## Trappc13 (Trafficking protein particle complex subunit 13) in Mus musculus [Q3TIR1]

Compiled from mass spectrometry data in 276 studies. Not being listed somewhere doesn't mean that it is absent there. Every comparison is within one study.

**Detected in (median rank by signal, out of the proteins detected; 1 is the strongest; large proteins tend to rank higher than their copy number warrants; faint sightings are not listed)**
- fetal liver HSPCs: #560 of 3800 (1 study)
- gonadal white adipocytes: #1400 of 7600 (1 study)
- MII oocytes: #1600 of 5200 (2 studies, 1400 to 1800)
- late 1-cell embryo: #1600 of 5200 (2 studies, 1600 to 1700)
- late 2-cell embryo: #1600 of 5200 (2 studies)
- naive CD4+ T cells: #1500 of 4200 (2 studies, 1400 to 1600)
- N9 microglia: #1900 of 6300 (1 study)
- cortical astrocytes: #2100 of 6500 (1 study)
- visceral adipose tissue: #2100 of 6300 (2 studies, 1900 to 2400)
- NSC-34 cells: #2200 of 6300 (1 study)
- lung tumor: #2100 of 5500 (1 study)
- dentate gyrus: #2000 of 4700 (1 study)
- kidney glomerulus: #2700 of 8800 (1 study)
- kidney tubules: #2300 of 6100 (2 studies, 1800 to 2700)
- adipose tissue: #2400 of 6500 (1 study)
- lung: #2500 of 7300 (8 studies, middle half 2400 to 3800)
- subcutaneous adipose tissue: #2400 of 6200 (2 studies, 2300 to 2600)
- spinal cord macrophages: #2800 of 8400 (1 study)
- full-grown oocytes: #2000 of 3800 (2 studies, 1800 to 2200)
- thalamus: #3100 of 8800 (1 study)
- brown adipose tissue: #2500 of 5700 (4 studies, 1600 to 3500)
- RAW264.7 cells: #2600 of 6200 (1 study)
- lung neutrophils: #2100 of 4000 (2 studies, 1500 to 2800)
- liver sinusoidal endothelial cells: #2700 of 6500 (1 study)
- thoracic aorta: #3000 of 7900 (1 study)
- preosteoclasts: #2500 of 5600 (1 study)
- leukemia stem cells: #2600 of 6100 (2 studies, 1200 to 4100)
- bone marrow-derived macrophages: #2700 of 6200 (7 studies, 890 to 4100)
- gonadal adipose tissue: #2800 of 6400 (1 study)
- glomerulus: #3000 of 7400 (2 studies, 2800 to 3300)
- glomeruli: #3500 of 9700 (1 study)
- liver-recruited macrophages: #2400 of 4600 (1 study)
- spermatocytes: #3000 of 7000 (1 study)
- MutuDC cells: #3000 of 6400 (1 study)
- testis: #3100 of 7200 (5 studies, 2900 to 6700)
- B16 cells: #2800 of 5600 (1 study)
- cultured microglia: #3100 of 7000 (1 study)
- microglia: #3000 of 6300 (7 studies, 2600 to 4000)
- BV-2 cells: #3400 of 8100 (1 study)
- cancer-associated fibroblasts: #2800 of 5500 (1 study)
- striatum: #3400 of 7800 (3 studies, 3100 to 3800)
- hippocampus: #3200 of 6700 (10 studies, middle half 2800 to 3900)
- cerebellum: #3000 of 6000 (5 studies, 1800 to 3900)
- spleen B cells: #3000 of 5900 (2 studies, 2800 to 3200)
- activated CD4+ T cells: #2600 of 4600 (2 studies, 2500 to 2800)
- round spermatids: #3300 of 7000 (1 study)
- retina: #3300 of 7300 (3 studies, 3000 to 4000)
- colon epithelial cells: #3200 of 6800 (3 studies, 2100 to 3800)
- proximal colon: #3000 of 5900 (1 study)
- bone marrow monocytes: #2500 of 4100 (1 study)
- distal colon: #3000 of 6000 (1 study)
- nucleus pulposus: #2600 of 4300 (1 study)
- glomerular endothelial cells: #2500 of 4000 (1 study)
- cerebral cortex: #3300 of 6800 (7 studies, 2800 to 3600)
- astrocytes: #3200 of 6200 (1 study)
- ileum: #3200 of 6100 (1 study)
- heart: #2800 of 4800 (6 studies, 380 to 3900)
- AML cells: #3000 of 5600 (1 study)
- B16-F10 cells: #3500 of 7400 (1 study)
- immortalized bone marrow-derived macrophages: #3200 of 6300 (1 study)
- jejunum: #3600 of 7600 (2 studies, 2900 to 4300)
- primary neurons: #3900 of 9200 (1 study)
- embryonic stem cells: #3300 of 6200 (10 studies, middle half 3000 to 3900)
- hepatocytes: #3500 of 7100 (2 studies, 2800 to 4200)
- small intestine: #3400 of 6900 (1 study)
- splenic red pulp macrophages: #3300 of 6400 (1 study)
- MH22a cells: #3300 of 6300 (1 study)
- pancreatic islets: #3600 of 7200 (4 studies, 2600 to 3900)
- paw skin: #3500 of 6900 (2 studies, 3400 to 3700)
- gastric epithelial cells: #2800 of 4400 (1 study)
- epididymal white adipose tissue: #3300 of 6200 (3 studies, 2600 to 3500)
- cardiomyocytes: #3200 of 5800 (2 studies, 2600 to 3800)
- CD8+ T cells: #3700 of 7700 (5 studies, 3400 to 5300)
- pericytes: #3000 of 5000 (1 study)
- pancreatic cancer organoids: #3100 of 5100 (1 study)
- kidney: #3500 of 6600 (10 studies, middle half 3100 to 4400)
- neuroblastoma tumor: #3900 of 8200 (2 studies, 3700 to 4100)
- prefrontal cortex: #3400 of 6200 (3 studies, 2200 to 3500)
- right atrium: #3200 of 5500 (2 studies, 3100 to 3400)
- Paneth cells (Mus musculus with Salmonella enterica): #2900 of 4600 (1 study)
- pluripotent stem cells: #3700 of 7000 (1 study)
- bEnd.3 cells: #3300 of 5600 (1 study)
- brain: #3600 of 6800 (18 studies, middle half 3200 to 3800)
- spermatogonia: #3800 of 7300 (1 study)
- cytotoxic T cells: #3600 of 6600 (5 studies, 2300 to 3900)
- Paneth cells: #3000 of 4600 (1 study)
- T cells: #3800 of 7400 (1 study)
- spleen: #4000 of 8200 (4 studies, 2800 to 4800)
- tenocytes: #3500 of 6200 (1 study)
- macrophages: #3300 of 5500 (2 studies, 3000 to 3600)
- bone marrow: #3900 of 7600 (2 studies, 2700 to 5100)
- left atrium: #3300 of 5300 (2 studies, 3000 to 3600)
- CGR8 cells: #3500 of 6000 (1 study)
- fibroblasts: #4000 of 7900 (1 study)
- peritoneal macrophages: #3700 of 6800 (1 study)
- subcutaneous white adipose tissue: #3600 of 6100 (3 studies, 3300 to 3900)
- brain endothelial cells: #3600 of 6400 (2 studies, 3600 to 3700)
- podocytes: #3400 of 5500 (2 studies, 2400 to 4400)
- Th17 cells: #3600 of 6000 (1 study)
- J774A.1 cells: #3600 of 5900 (1 study)
- cortical neurons: #3600 of 6000 (5 studies, 3200 to 3900)
- spinal cord stem cell cultures: #4100 of 7700 (1 study)
- sciatic nerve: #3900 of 7000 (3 studies, 3100 to 4900)
- marginal zone B cells: #3300 of 4900 (1 study)
- splenic marginal zone B cells: #3300 of 4900 (1 study)
- CD4+ T cells: #3900 of 7100 (4 studies, 3000 to 4900)
- mini-oocytes: #3600 of 6000 (1 study)
- skin fibroblasts: #3500 of 5400 (1 study)
- colon: #4500 of 8800 (3 studies, 4000 to 4700)
- embryonic fibroblasts: #4000 of 6900 (9 studies, middle half 3600 to 4400)
- C2C12 cells: #3700 of 6100 (2 studies, 3300 to 4100)
- pancreatic epithelial cells: #3500 of 5400 (1 study)
- liver: #3900 of 6400 (26 studies, middle half 3300 to 4300)
- B cells: #4000 of 6800 (2 studies, 3200 to 4700)
- pancreas: #4200 of 7400 (2 studies, 4000 to 4300)
- mIMCD3 cells: #3600 of 5400 (1 study)
- intestinal epithelial cells: #4200 of 7300 (1 study)
- activated B cells: #4300 of 7800 (2 studies, 3800 to 4800)
- lung fibroblasts: #4100 of 7100 (1 study)
- hematopoietic progenitor cells: #4000 of 6600 (1 study)
- diaphragm: #3800 of 6100 (1 study)
- BMA3.1A7 cells: #3700 of 5500 (1 study)
- hypothalamus: #4100 of 6700 (4 studies, 3500 to 4300)
- hepatoma cells: #4600 of 8600 (1 study)
- γδT17 cells: #3900 of 6100 (1 study)
- IMG microglial cells: #4400 of 7700 (2 studies, 3700 to 5100)
- hippocampal graft (Homo sapiens with Mus musculus): #4400 of 7600 (1 study)
- thymus: #4500 of 7900 (2 studies, 4100 to 4900)
- ovary: #4300 of 6900 (2 studies, 3600 to 4900)
- blood progenitor cells: #4700 of 8300 (1 study)
- dorsal root ganglion: #4800 of 8800 (2 studies, 4400 to 5300)
- NIH-3T3 cells: #4100 of 6200 (4 studies, 1900 to 4800)
- anterior presomitic mesoderm: #4500 of 7500 (1 study)
- somites: #4500 of 7500 (1 study)
- blood myeloid cells: #4100 of 6000 (1 study)
- posterior presomitic mesoderm: #4600 of 7400 (1 study)
- stomach: #4800 of 8000 (2 studies, 4400 to 5300)
- forebrain: #4900 of 7600 (1 study)
- muscle stem cells: #4800 of 6900 (1 study)
- hippocampal neurons: #5000 of 7300 (2 studies, 4500 to 5500)
- pancreatic cancer cells: #5000 of 7100 (1 study)
- Hepa 1-6 cells: #5300 of 7800 (1 study)
- MIN6 cells: #5600 of 8300 (1 study)
- intestine: #5600 of 8000 (1 study)

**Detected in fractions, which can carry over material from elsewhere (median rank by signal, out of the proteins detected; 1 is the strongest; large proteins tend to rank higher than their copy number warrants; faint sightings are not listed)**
- bone marrow, cytoplasm: #2400 of 8000 (1 study)
- brain microvessels, microvascular fragments: #2600 of 9100 (1 study)

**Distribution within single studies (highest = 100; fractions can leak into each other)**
- brain 100, kidney 61, liver 56

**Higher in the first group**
- decellularized extracellular matrix of colon from mice; DSS colitis day 80 vs healthy: 2.5-fold (n=5)
- mouse E14Tg2a embryonic stem cells; epiblast-like stem cells (72 h) vs 2iL ground state: 1.5-fold (n=3)
- mouse E14Tg2a embryonic stem cells; 2iL to serum/LIF for 3 days vs 2iL: 1.8-fold (n=3)
- hypothalamus of male diet-induced obese C57BL/6J mice; GLP-1RA/tesaglitazar conjugate vs vehicle: 1.6-fold (n=5)
- kidney of adult male C57BL/6 mice; sepsis-associated acute kidney injury vs sepsis without kidney injury, both 24 h after LPS: 2.6-fold (n=6)
- cytoplasmic fraction of livers from 3-month-old C57BL/6 mice; hepatocyte-specific Atg7 knockout vs control: 1.8-fold
- RAW264.7-Dox-Cas9 mouse macrophage cells with Cas9 induced by doxycycline; Psmb7 knockout vs ROSA control knockout, both stimulated with LPS: 1.6-fold (n=3)
- right ventricle of adult mice; chronic hypoxia added to high-fat diet and L-NAME vs high-fat diet and L-NAME alone: quantified only in RV RV-HFpEF (n=5)

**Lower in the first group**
- B cells purified from lymph nodes of adult C57BL/6 mice; anti-CD40 (40 h) vs naive: 1.7-fold (n=3)
- B cells purified from lymph nodes of adult C57BL/6 mice; anti-CD40 + IL-4 (40 h) vs naive: 1.6-fold (n=3)
- B cells purified from lymph nodes of adult C57BL/6 mice; anti-IgM (40 h) vs naive: 2-fold (n=3)
- B cells purified from lymph nodes of adult C57BL/6 mice; anti-IgM + anti-CD40 (40 h) vs naive: 2-fold (n=3); this study has 2 more such comparisons
- bone marrow-derived macrophages differentiated in vitro with M-CSF from C57BL/6J mice; LPS (10 ng/ml, 24 h) vs untreated: 3-fold (n=4)
- EpCAM+ colonic epithelial cells sorted from distal colon of C57BL/6 mice; wild-type C. rodentium-attached cells (6 dpi) vs uninfected: 1.4-fold (n=3)
- EpCAM+ colonic epithelial cells sorted from distal colon of C57BL/6 mice; CRM12 C. rodentium-attached cells (6 dpi) vs uninfected: 1.3-fold (n=3)
- mouse E14Tg2a embryonic stem cells; serum/LIF steady state vs 2iL ground state: quantified only in 2iL ground state (n=3)
- mouse E14Tg2a embryonic stem cells; 2iL to serum/LIF for 1 day vs 2iL: quantified only in 2iL ground state (n=3)
- kidney of adult male C57Bl6 mice; 30% caloric restriction vs ad libitum feeding, both with vehicle: quantified only in ad libitum (n=5)
- oocyte-like cells (mini-oocytes) induced in culture from mouse embryonic stem cells vs fully grown oocytes collected from ovaries of mice; 4F mini-oocytes (day 21) vs in vivo fully grown oocytes: 2.8-fold (n=3)
- oocyte-like cells (mini-oocytes) induced in culture from mouse embryonic stem cells vs fully grown oocytes collected from ovaries of mice; 8F mini-oocytes (day 21) vs in vivo fully grown oocytes: 2.5-fold (n=3)
- mouse RAW264.7 macrophage cell line; IFN-γ and LPS (24 h) vs untreated: 3.2-fold (n=3, technical repeats)
- RAW264.7-Dox-Cas9 mouse macrophage cells with Cas9 induced by doxycycline; LPS vs untreated, in ROSA control knockout cells: 2.1-fold (n=3)

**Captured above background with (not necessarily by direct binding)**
- BioID streptavidin pull-downs from cultured mouse cortical neurons; TGOLN BioID pull-down vs luciferase BioID control: 2.6-fold (n=3)
- anti-HA lysosome immunoprecipitates from mouse Neuro-2a neuroblastoma cells; TMEM192-3xHA anti-HA LysoIP vs untagged background, cells expressing human APOE4: 9.2-fold (n=3)

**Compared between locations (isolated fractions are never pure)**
- Mus musculus; dorsal spinal cord vs dorsal root ganglia: 1.5-fold higher (n=6)
- Mus musculus; kidney vs brain: 1.7-fold lower (n=2)
- Mus musculus nuclear extract; kidney vs liver, ZT4: 1.9-fold lower (n=3)
- Mus musculus; liver vs brain: 1.8-fold lower (n=2)
- Mus musculus nuclear extract; lung vs liver, ZT7: 1.6-fold higher (n=3)
- heart tissue of mice; right atrium vs right ventricle: 1.6-fold higher (n=3)